Title: Q99KU6 – Bombesin receptor-activated protein C6orf89 homolog in Mus musculus

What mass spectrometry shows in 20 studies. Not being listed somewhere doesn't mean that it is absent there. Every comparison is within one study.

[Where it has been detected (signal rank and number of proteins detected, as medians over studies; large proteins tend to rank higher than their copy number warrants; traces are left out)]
• left ventricle — rank 1600 of 5000 (2 studies, 430 to 2800)
• hepatocytes — rank 3400 of 7100 (2 studies, 2200 to 4500)
• liver — rank 5500 of 8600 (6 studies, 3300 to 6100)
• hippocampal neurons — rank 5400 of 8000 (1 study)
• kidney — rank 6500 of 11000 (1 study)

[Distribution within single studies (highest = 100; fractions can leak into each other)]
• fractions of 4T1 cells: motile vesicles 100, blebbisomes 39, 2800 g pellet 27, large extracellular vesicles 10, down to small extracellular vesicles 4

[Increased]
• activated vs naive — primary B cells from mouse lymph nodes — quantified only in Activated control (n=3)
• anti-CD40 + IL-4 (40 h) vs naive — B cells purified from lymph nodes of adult C57BL/6 mice — quantified only in CD40 + IL-4 (n=3)
• anti-IgM + IL-4 (40 h) vs naive — B cells purified from lymph nodes of adult C57BL/6 mice — quantified only in IgM + IL-4 (n=3)
• hepatocyte-specific Atg7 knockout vs control — cytoplasmic fraction of livers from 3-month-old C57BL/6 mice — 1.8-fold
• zygotene vs leptotene spermatocytes — sorted male germ cells from mouse testis — 3.2-fold (n=3)

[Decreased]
• cycloheximide vs none, during 4.5 h anti-CD3 restimulation, wild type — in vitro activated cytotoxic T lymphocytes from mouse, maintained in IL-2 — 3-fold (n=4)
• cycloheximide vs none, during 4.5 h anti-CD3 restimulation, Usp30 knockout — in vitro activated cytotoxic T lymphocytes from mouse, maintained in IL-2 — 3-fold (n=4)
• heterozygous Chchd10 mutant knock-in vs wild type — heart tissue of mice — 1.4-fold (n=4)
• 6-AN/Cys@ZIF-8 (24 h) vs untreated — mouse Hepa1-6 hepatoma cells — 1.5-fold (n=4)
• hepatocyte Tsc1 knockout with RagA GTP vs wild type — livers of adult female mice after 24 h fasting — 1.6-fold (n=4)
• p62 T352A knock-in vs p62 wild type, both with hepatocyte Atg7 knockout — cytoplasmic fraction of livers from 3-month-old C57BL/6 mice — 1.5-fold
• 4-hydroxytamoxifen-induced Wnk1 deletion vs ethanol — Wnk1 fl/- MLL-AF9 mouse leukaemia cells grown in culture — 1.4-fold (n=4)
• early pachytene vs zygotene spermatocytes — sorted male germ cells from mouse testis — 2.8-fold (n=3)

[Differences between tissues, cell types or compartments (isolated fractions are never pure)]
• MoVes vs small EVs — extracellular vesicles from mouse 4T1 breast cancer cells — 28-fold higher (n=3)
• MoVes vs large EVs — extracellular vesicles from mouse 4T1 breast cancer cells — 7.8-fold higher (n=3)